Protein content of Arabidopsis thaliana Col-0 rosettes after a 10-minute water control treatment [1-310 of 2487]

Whole rosettes of three-week-old Arabidopsis thaliana Col-0 plants were floated in water for one hour, moved to fresh water for ten minutes, then frozen and pooled for soluble protein extraction. These plants are the untreated reference for a study of how hydrogen peroxide and the calcium-influx blocker lanthanum chloride reshape the leaf proteome.

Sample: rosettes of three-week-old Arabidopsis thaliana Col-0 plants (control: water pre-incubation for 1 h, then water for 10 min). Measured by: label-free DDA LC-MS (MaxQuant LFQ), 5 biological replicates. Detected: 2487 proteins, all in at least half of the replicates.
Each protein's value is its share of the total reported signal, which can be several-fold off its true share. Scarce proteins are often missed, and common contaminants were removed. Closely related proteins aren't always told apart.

Ribulose bisphosphate carboxylase large chain (rbcL): 6.1%; Ribulose bisphosphate carboxylase small subunit 1B, chloroplastic (RBCS-1B): 2%; Glyceraldehyde-3-phosphate dehydrogenase GAPB, chloroplastic (GAPB): 1.8%; Fructose-bisphosphate aldolase 2, chloroplastic (FBA2): 1.5%; GTP binding Elongation factor Tu family protein (At1g07930): 1.3%; Beta carbonic anhydrase 1, chloroplastic (BCA1): 1.3%; ATP synthase subunit beta, chloroplastic (atpB): 1.2%; Glyceraldehyde-3-phosphate dehydrogenase GAPA1, chloroplastic (GAPA1): 1.2%; Beta carbonic anhydrase 2, chloroplastic (BCA2): 1.1%; 5-methyltetrahydropteroyltriglutamate--homocysteine methyltransferase 1 (MS1): 1%; Phosphoglycerate kinase 1, chloroplastic (PGK1): 0.98%; Transketolase-1, chloroplastic (TKL-1): 0.95%; Ribulose bisphosphate carboxylase small subunit 1A, chloroplastic (RBCS-1A): 0.93%; Ribulose bisphosphate carboxylase/oxygenase activase, chloroplastic (RCA): 0.91%; Oxygen-evolving enhancer protein 2-1, chloroplastic (PSBP1): 0.87%; Glyceraldehyde-3-phosphate dehydrogenase GAPC2, cytosolic (GAPC2): 0.82%; Fructose-bisphosphate aldolase 1, chloroplastic (FBA1): 0.76%; ATP synthase subunit alpha, chloroplastic (atpA): 0.72%; Peptidyl-prolyl cis-trans isomerase CYP20-3, chloroplastic (CYP20-3): 0.71%.
Ribulose bisphosphate carboxylase small subunit 2B, chloroplastic (RBCS-2B): 0.67%; Elongation factor 2 (LOS1): 0.64%; Glycolate oxidase 1 (GLO1): 0.64%; Chaperonin 60 subunit beta 1, chloroplastic (CPN60B1): 0.63%; Fructose-1,6-bisphosphatase 1, chloroplastic (CFBP1): 0.59%; Myrosinase 1 (TGG1): 0.58%; Serine hydroxymethyltransferase 1, mitochondrial (SHM1): 0.57%; Bifunctional enolase 2/transcriptional activator (ENO2): 0.57%; Glutamine synthetase, chloroplastic/mitochondrial (GLN2): 0.56%; Aminomethyltransferase, mitochondrial (GDCST): 0.52%; Heat shock 70 kDa protein 1 (HSP70-1): 0.49%; Chloroplast stem-loop binding protein of 41 kDa b, chloroplastic (CSP41B): 0.49%; Actin-2 (ACT2): 0.44%; Chloroplast stem-loop binding protein of 41 kDa a, chloroplastic (CSP41A): 0.43%; Elongation factor Tu, chloroplastic (TUFA): 0.43%; Glycine dehydrogenase (decarboxylating) 1, mitochondrial (GLDP1): 0.42%; Triosephosphate isomerase, chloroplastic (TIM): 0.41%; Fructose-bisphosphate aldolase 8, cytosolic (FBA8): 0.41%; Catalase-2 (CAT2): 0.41%.
Chaperonin 60 subunit alpha 1, chloroplastic (CPN60A1): 0.4%; Plastocyanin major isoform, chloroplastic (DRT112): 0.4%; Triosephosphate isomerase, cytosolic (CTIMC): 0.4%; Glutamate--glyoxylate aminotransferase 1 (GGAT1): 0.39%; Phosphoribulokinase, chloroplastic (At1g32060): 0.38%; S-adenosylmethionine synthase 4 (METK4): 0.38%; 20 kDa chaperonin, chloroplastic (CPN20): 0.36%; Adenosylhomocysteinase 1 (SAHH1): 0.36%; 2-Cys peroxiredoxin BAS1, chloroplastic (BAS1): 0.35%; Tubulin alpha-6 chain (TUBA6): 0.35%; Peroxiredoxin Q, chloroplastic (PRXQ): 0.35%; Heat shock protein 90-2 (HSP90-2): 0.32%; Glyceraldehyde-3-phosphate dehydrogenase GAPA2, chloroplastic (GAPA2): 0.31%; tubulin beta chain 3 (AT5G62700.1): 0.29%; Sedoheptulose-1,7-bisphosphatase, chloroplastic (At3g55800): 0.28%; Bet v I/Major latex protein domain-containing protein (At4g23670): 0.28%; Glycerate dehydrogenase HPR, peroxisomal (HPR): 0.28%; Ferredoxin-dependent glutamate synthase 1, chloroplastic/mitochondrial (GLU1): 0.27%; L-ascorbate peroxidase 1, cytosolic (APX1): 0.27%.
Malate dehydrogenase 1, cytoplasmic (MDH1): 0.27%; RNA-binding protein CP29B, chloroplastic (CP29B): 0.27%; Nucleoside diphosphate kinase 1 (NDK1): 0.26%; Heat shock 70 kDa protein 6, chloroplastic (HSP70-6): 0.26%; Chaperone protein ClpC1, chloroplastic (CLPC1): 0.25%; Cysteine synthase, chloroplastic/chromoplastic (OASB): 0.24%; Small ribosomal subunit protein uS10z/uS10x (RPS20A): 0.24%; Ubiquitin-activating enzyme E1 1 (UBA1): 0.24%; Serine--glyoxylate aminotransferase (AGT1): 0.24%; Glutathione S-transferase F9 (GSTF9): 0.23%; 2-Cys peroxiredoxin BAS1-like, chloroplastic (At5g06290): 0.23%; Peptidyl-prolyl cis-trans isomerase CYP19-1 (CYP19-1): 0.22%; Small ribosomal subunit protein uS17z (RPS11A): 0.22%; Phosphoglycerate kinase 2, chloroplastic (At1g56190): 0.21%; Ketol-acid reductoisomerase, chloroplastic (At3g58610): 0.21%; Adenosine kinase 1 (ADK1): 0.21%; Elongation factor G, chloroplastic (CPEFG): 0.21%; Porphobilinogen deaminase, chloroplastic (HEMC): 0.2%; Glutamate-1-semialdehyde 2,1-aminomutase 2, chloroplastic (GSA2): 0.2%.
Large ribosomal subunit protein uL15x (RPL27AC): 0.2%; GDSL esterase/lipase ESM1 (ESM1): 0.2%; Probable ribose-5-phosphate isomerase 3, chloroplastic (RPI3): 0.2%; Myrosinase 2 (TGG2): 0.2%; Ubiquitin-ribosomal protein eS31y fusion protein (RPS27AB/RPS27AA): 0.19%; Eukaryotic translation initiation factor 5A-2 (ELF5A-2): 0.19%; Malate dehydrogenase 2, peroxisomal (PMDH2): 0.19%; Monodehydroascorbate reductase 1, peroxisomal (MDAR1): 0.19%; GTP-binding nuclear protein Ran-1 (RAN1/RAN3/RAN2): 0.19%; Large ribosomal subunit protein uL11y (RPL12B): 0.19%; Oxygen-evolving enhancer protein 3-1, chloroplastic (PSBQ1): 0.19%; Peptidyl-prolyl cis-trans isomerase CYP18-4 (CYP18-4): 0.18%; Actin-7 (ACT7): 0.18%; Catalase-3 (CAT3): 0.18%; Glycolate oxidase 2 (GLO2): 0.18%; Small ribosomal subunit protein eS6y (RPS6B): 0.18%; S-adenosylmethionine synthase 3 (METK3): 0.18%; Small ribosomal subunit protein uS11z (RPS14A): 0.18%; Cysteine synthase 1 (OASA1): 0.18%.
Eukaryotic initiation factor 4A-1 (EIF4A1): 0.18%; Small ribosomal subunit protein uS2z (RPSaA): 0.18%; Cytosolic isocitrate dehydrogenase [NADP] (CICDH): 0.18%; Large ribosomal subunit protein eL34z (RPL34A): 0.17%; Magnesium-chelatase subunit ChlI-1, chloroplastic (CHLI1): 0.17%; Peroxiredoxin-2E, chloroplastic (PRXIIE): 0.17%; Actin-depolymerizing factor 3 (ADF3): 0.17%; Large ribosomal subunit protein uL3z (ARP1): 0.17%; Nitrilase 1 (NIT1): 0.17%; Ribulose-5-phosphate-3-epimerase, chloroplastic (RPE): 0.17%; Small ribosomal subunit protein eS4y (RPS4B/RPS4A): 0.17%; Nitrilase 3 (NIT3): 0.17%; S-adenosylmethionine synthase 1 (SAM1): 0.16%; Fructose-bisphosphate aldolase 5, cytosolic (FBA5): 0.16%; Polyprotein of EF-Ts, chloroplastic (PETs): 0.16%; AT5G36790.3: 0.16%; Large ribosomal subunit protein uL6z/uL6y (RPL9B): 0.15%; Large ribosomal subunit protein uL2z (RPL8A): 0.15%; Large ribosomal subunit protein eL15z (RPL15A/RPL15B): 0.15%.
AT5G35430.1: 0.15%, found in 3 of 5; 2,3-bisphosphoglycerate-independent phosphoglycerate mutase 1 (PGM1): 0.15%; Large ribosomal subunit protein uL4z (RPL4A): 0.15%; Small ribosomal subunit protein eS8z (RPS8A): 0.15%; 5-methyltetrahydropteroyltriglutamate--homocysteine methyltransferase 2 (MS2): 0.15%; Tubulin beta-4 chain (TUBB4): 0.15%; RGG repeats nuclear RNA binding protein C (RGGC): 0.15%; Serine hydroxymethyltransferase 4 (SHM4): 0.15%; RNA-binding protein CP33, chloroplastic (CP33): 0.14%; Large ribosomal subunit protein eL18x (RPL18C): 0.14%; Small ribosomal subunit protein eS6z (RPS6A): 0.14%; Probable elongation factor 1-gamma 2 (At1g57720): 0.14%; Phosphoenolpyruvate carboxylase 2 (PPC2): 0.14%; GDP-mannose 3,5-epimerase (At5g28840): 0.14%; Thylakoid lumenal 17.4 kDa protein, chloroplastic (TL17): 0.14%; Organellar oligopeptidase A, chloroplastic/mitochondrial (OOP): 0.13%; 29 kDa ribonucleoprotein, chloroplastic (CP29A): 0.13%; Oxygen-evolving enhancer protein 1-1, chloroplastic (PSBO1): 0.13%; Thiamine thiazole synthase, chloroplastic (THI1): 0.13%.
Assimilatory sulfite reductase (ferredoxin), chloroplastic (SIR): 0.13%; ATP synthase subunit beta-2, mitochondrial (At5g08690/At5g08670/At5g08680): 0.13%; Small ribosomal subunit protein uS15y (RPS13B): 0.13%; Large ribosomal subunit protein uL14x/uL14z/uL14y (RPL23A): 0.13%; Small ribosomal subunit protein uS7z (RPS5A): 0.13%; Dihydrolipoyl dehydrogenase 1, mitochondrial (LPD1): 0.13%; Nascent polypeptide-associated complex subunit beta (At1g73230): 0.13%; Large ribosomal subunit protein uL18z (RPL5A): 0.13%; Small ribosomal subunit protein uS4z (RPS9B): 0.13%; Large ribosomal subunit protein uL10y (RPP0B/RPP0A): 0.13%; Small ribosomal subunit protein eS1y (RPS3AB): 0.12%; Chaperonin CPN60, mitochondrial (CPN60): 0.12%; Methylenetetrahydrofolate reductase (NADH) 1 (MTHFR1): 0.12%; Large ribosomal subunit protein eL13z (RPL13B): 0.12%; Small ribosomal subunit protein uS13z/uS13y/uS13x (RPS18A): 0.12%; Glyceraldehyde-3-phosphate dehydrogenase GAPC1, cytosolic (GAPC1): 0.12%; Small ribosomal subunit protein uS3y (RPS3B): 0.12%; Small ribosomal subunit protein RACK1z (RACK1A): 0.12%; Heat shock 70 kDa protein 7, chloroplastic (HSP70-7): 0.12%.
Small ribosomal subunit protein eS19x (RPS19C): 0.12%; Phosphoglycerate kinase 3, cytosolic (PGK3): 0.12%; Glutathione S-transferase U20 (GSTU20): 0.12%; Ferredoxin--nitrite reductase, chloroplastic (NIR1): 0.12%; Aspartate aminotransferase, chloroplastic (ASP5): 0.12%; Pyridoxal 5'-phosphate synthase subunit PDX1.1 (PDX11): 0.12%; Uncharacterized protein At2g37660, chloroplastic (At2g37660): 0.12%; Adenylate isopentenyltransferase 3, chloroplastic (IPT3): 0.12%; Small ribosomal subunit protein uS5x (RPS2C): 0.12%; Heat shock protein 90-5, chloroplastic (HSP90-5): 0.11%; Monodehydroascorbate reductase, chloroplastic/mitochondrial (MDAR5): 0.11%; NADPH-dependent alkenal/one oxidoreductase, chloroplastic (AOR): 0.11%; Ferredoxin--NADP reductase, leaf isozyme 1, chloroplastic (LFNR1): 0.11%; Large ribosomal subunit protein uL23y (RPL23AB/RPL23AA): 0.11%; Leucine aminopeptidase 1 (LAP1): 0.11%; Glycine-rich RNA-binding protein 7 (RBG7): 0.11%; Phosphomethylpyrimidine synthase, chloroplastic (THIC): 0.11%; Large ribosomal subunit protein uL11c (RPL11): 0.11%; V-type proton ATPase catalytic subunit A (VHA-A): 0.1%.
Large ribosomal subunit protein eL28y (RPL28C): 0.1%; Fructose-bisphosphate aldolase 6, cytosolic (FBA6): 0.1%; Photosystem I reaction center subunit IV A, chloroplastic (PSAE1): 0.1%; Ferredoxin--NADP reductase, leaf isozyme 2, chloroplastic (LFNR2): 0.1%; 30S ribosomal protein (At5g24490): 0.1%; Thylakoid lumenal 29 kDa protein, chloroplastic (TL29): 0.1%; Elongation factor P (EF-P) family protein (At3g08740): 0.1%; Alcohol dehydrogenase class-3 (ADH2): 0.099%; Cell division control protein 48 homolog A (CDC48A): 0.098%; UTP--glucose-1-phosphate uridylyltransferase 2 (UGP2): 0.098%; Coproporphyrinogen-III oxidase 1, chloroplastic (CPX1): 0.097%; Large ribosomal subunit protein uL22z (RPL17A/RPL17B): 0.097%; Lactoylglutathione lyase GLX1 (GLX1): 0.097%; Protochlorophyllide reductase B, chloroplastic (PORB): 0.096%; Small ribosomal subunit protein uS9x (RPS16C): 0.096%; Uroporphyrinogen decarboxylase 2, chloroplastic (HEME2): 0.095%; Nucleoside diphosphate kinase II, chloroplastic (NDPK2): 0.094%; Large ribosomal subunit protein eL8z (RPL7AA): 0.094%; Probable phosphoglucomutase, cytoplasmic 2 (At1g70730): 0.094%.
Pectin acetylesterase 7 (PAE7): 0.094%; Malate dehydrogenase [NADP], chloroplastic (At5g58330): 0.094%; Translationally-controlled tumor protein 1 (TCTP1): 0.093%; ATP synthase gamma chain 1, chloroplastic (ATPC1): 0.093%; AT3G16230 protein (At3g16230): 0.093%; Small ribosomal subunit protein uS12y (RPS23B/RPS23A): 0.093%; Plasma membrane-associated cation-binding protein 1 (PCAP1): 0.093%; Ran-binding protein 1 homolog a (RANBP1A): 0.092%; Oxygen-evolving enhancer protein 3-2, chloroplastic (PSBQ2): 0.091%; Small ribosomal subunit protein uS8z/uS8w (RPS15AA): 0.091%; Peptidyl-prolyl cis-trans isomerase CYP18-3 (CYP18-3): 0.09%; Biotin carboxylase, chloroplastic (CAC2): 0.09%; AT2G27900 protein (At2g27900): 0.09%, found in 4 of 5; Pyridoxal 5'-phosphate synthase subunit PDX1.3 (PDX13): 0.089%; Germin-like protein subfamily 3 member 1 (GLP1): 0.089%; Large ribosomal subunit protein eL28z (RPL28A): 0.089%; Glutamine synthetase cytosolic isozyme 1-2 (GLN1-2): 0.089%; Oxalate--CoA ligase (AAE3): 0.089%; 10 kDa chaperonin 2, chloroplastic (CPN10-2): 0.087%.
Large ribosomal subunit protein uL5y/uL5x/uL5w (RPL11B/RPL11A): 0.087%; Small ribosomal subunit protein eS25w (RPS25E): 0.087%; Glutamate synthase 1 [NADH], chloroplastic (GLT1): 0.087%; Adenosylhomocysteinase 2 (SAHH2): 0.086%; Large ribosomal subunit protein eL21x/eL21w (RPL21E/RPL21A): 0.086%; Small ribosomal subunit protein bS1c (RPS1): 0.085%; Thioredoxin H3 (TRX3): 0.085%; Enoyl-[acyl-carrier-protein] reductase [NADH], chloroplastic (MOD1): 0.085%; Glycine cleavage system H protein 3, mitochondrial (GDH3): 0.085%; Large ribosomal subunit protein eL19x (RPL19A): 0.085%; Small ribosomal subunit protein eS27z (RPS27A/RPS27B): 0.084%; Alpha-glucan phosphorylase 1 (PHS1): 0.084%; tubulin alpha-5 (AT5G19780.1): 0.084%; Glycine dehydrogenase (decarboxylating) 2, mitochondrial (GLDP2): 0.083%; 14-3-3-like protein GF14 chi (GRF1): 0.083%; Large ribosomal subunit protein uL16z (RPL10A): 0.083%; Aconitate hydratase 3, mitochondrial (ACO3): 0.081%; NADP-dependent glyceraldehyde-3-phosphate dehydrogenase (ALDH11A3): 0.08%; Glutamate-1-semialdehyde 2,1-aminomutase 1, chloroplastic (GSA1): 0.08%.
Adenine phosphoribosyltransferase 3 (APT3): 0.08%; Copper transport protein ATX1 (ATX1): 0.08%; Ferredoxin-1, chloroplastic (FD1): 0.079%; Glutathione S-transferase F2 (GSTF2/GSTF3): 0.079%; CBBY-like protein (CBBY): 0.077%; Alpha-glucan phosphorylase 2, cytosolic (PHS2): 0.076%; Small ribosomal subunit protein eS30z/eS30y/eS30x (RPS30A): 0.076%; Glucose-1-phosphate adenylyltransferase large subunit 1, chloroplastic (ADG2): 0.076%; Large ribosomal subunit protein eL14y (RPL14B): 0.076%; LL-diaminopimelate aminotransferase, chloroplastic (DAP): 0.076%; Peptidase A1 domain-containing protein (At3g54400): 0.075%; At2g10940/F15K19.1 (At2g10940): 0.075%; Heat shock 70 kDa protein 14 (HSP70-14): 0.075%; Photosystem I reaction center subunit IV B, chloroplastic (PSAE2): 0.074%; Probable 2,3-bisphosphoglycerate-independent phosphoglycerate mutase 2 (PGM2): 0.073%; Cysteine proteinase RD21A (RD21A): 0.073%; Threonine synthase 1, chloroplastic (TS1): 0.073%; EMBRYO DEFECTIVE 2734, (karyopherin enabling the transport of the cytoplasmic HYL1 (AT5G19820.1): 0.072%; Obg-like ATPase 1 (YchF1): 0.072%.
Large ribosomal subunit protein eL6y (RPL6B/RPL6C): 0.072%; Large ribosomal subunit protein eL27y (RPL27B): 0.072%; Presequence protease 1, chloroplastic/mitochondrial (PREP1): 0.071%; Superoxide dismutase [Fe] 1, chloroplastic (FSD1): 0.071%; Large ribosomal subunit protein uL4y (RPL4D): 0.071%; Heat shock 70 kDa protein 3 (HSP70-3): 0.071%; Fructose-bisphosphate aldolase 3, chloroplastic (FBA3): 0.07%; Dihydrolipoyllysine-residue acetyltransferase component 4 of pyruvate dehydrogenase complex, chloroplastic (LTA2): 0.07%; Large ribosomal subunit protein eL43y (RPL37AC): 0.07%; Large ribosomal subunit protein eL24z (RPL24A): 0.07%; Patellin-1 (PATL1): 0.069%; Large ribosomal subunit protein uL1c (RPL1): 0.069%; Putative elongation factor TypA-like SVR3, chloroplastic (SVR3): 0.069%; ATP sulfurylase 1, chloroplastic (APS1): 0.068%; Glutamate decarboxylase 2 (GAD2): 0.068%; Spermidine synthase 1 (SPDSYN1): 0.068%; Large ribosomal subunit protein eL22z (RPL22B): 0.068%; SVB-like (At1g09310): 0.068%; Semialdehyde dehydrogenase family protein (At1g14810): 0.068%.
Glutathione S-transferase F10 (GSTF10): 0.068%; Photosystem II stability/assembly factor HCF136, chloroplastic (HCF136): 0.067%; Trigger factor-like protein TIG, Chloroplastic (TIG): 0.067%; D-glycerate 3-kinase, chloroplastic (GLYK): 0.067%; Small ribosomal subunit protein eS1z (RPS3AA): 0.067%; 3-ketoacyl-CoA thiolase 2, peroxisomal (PED1): 0.066%; Probable elongation factor 1-gamma 1 (At1g09640): 0.066%; ERBB-3 BINDING PROTEIN 1 (EBP1): 0.066%; Probable cinnamyl alcohol dehydrogenase 9 (CAD9): 0.066%; Delta-aminolevulinic acid dehydratase 1, chloroplastic (HEMB1): 0.065%; Malate dehydrogenase 1, mitochondrial (At1g53240): 0.065%; Glycerophosphodiester phosphodiesterase GDPDL1 (GDPDL1): 0.065%; UDP-arabinopyranose mutase 2 (RGP2): 0.065%; Probable phosphoglucomutase, cytoplasmic 1 (At1g23190): 0.064%; Large ribosomal subunit protein uL6c (RPL6): 0.064%; Large ribosomal subunit protein uL15c (RPL15): 0.064%; Small ribosomal subunit protein uS5y/uS5u/uS5v (RPS2B/RPS2A): 0.064%; Small ribosomal subunit protein eS17y (RPS17B/RPS17C/RPS17A): 0.063%; Uroporphyrinogen decarboxylase 1, chloroplastic (HEME1): 0.063%.
Pyruvate dehydrogenase E1 component subunit beta-1, mitochondrial (PDH2): 0.063%; Uncharacterized protein At3g47070 (At3g47070): 0.063%; Phosphoglucomutase, chloroplastic (PGMP): 0.063%; Small ribosomal subunit protein cS22 (PSRP2): 0.063%; Phospho-2-dehydro-3-deoxyheptonate aldolase 2, chloroplastic (DHS2): 0.062%; Peptide methionine sulfoxide reductase A4, chloroplastic (MSR4): 0.062%; Small ribosomal subunit protein eS24y (RPS24B): 0.062%; Ribonuclease TUDOR 1 (TSN1): 0.062%; Adenylosuccinate synthetase, chloroplastic (PURA): 0.061%; Large ribosomal subunit protein eL30x (RPL30C/RPL30A): 0.061%; ACT domain-containing protein ACR11 (ACR11): 0.061%; Glutathione reductase, cytosolic (At3g24170): 0.061%; Glutathione S-transferase U19 (GSTU19): 0.061%; Rubisco accumulation factor 1.1, chloroplastic (RAF1.1): 0.061%; Diaminopimelate decarboxylase 2, chloroplastic (LYSA2): 0.06%; Large ribosomal subunit protein eL6z (RPL6A): 0.06%; Malate dehydrogenase, chloroplastic (At3g47520): 0.06%; Large ribosomal subunit protein eL32z (RPL32A): 0.06%; ATP phosphoribosyltransferase 2, chloroplastic (HISN1B): 0.06%.
Pyruvate dehydrogenase E1 component subunit alpha-3, chloroplastic (PDH-E1 ALPHA): 0.059%; Methylenetetrahydrofolate reductase (NADH) 2 (MTHFR2): 0.059%; 4-hydroxy-3-methylbut-2-en-1-yl diphosphate synthase (ferredoxin), chloroplastic (ISPG): 0.059%; V-type proton ATPase subunit B1 (VHA-B1/VHA-B3): 0.059%; Bifunctional L-3-cyanoalanine synthase/cysteine synthase C1, mitochondrial (CYSC1): 0.059%; Large ribosomal subunit protein uL24z (RPL26A): 0.058%.

The most abundant proteins are the photosynthetic machinery of the chloroplast: both Rubisco subunits, Rubisco activase, Calvin cycle enzymes such as GAPA/GAPB, aldolase, phosphoglycerate kinase and transketolase, and ATP synthase subunits. Photorespiratory enzymes (glycolate oxidase, glutamate-glyoxylate aminotransferase, and the mitochondrial glycine decarboxylase and serine hydroxymethyltransferase) are also prominent, as expected for illuminated leaves. Myrosinase TGG1 ranks high, reflecting the glucosinolate defence system typical of the mustard family.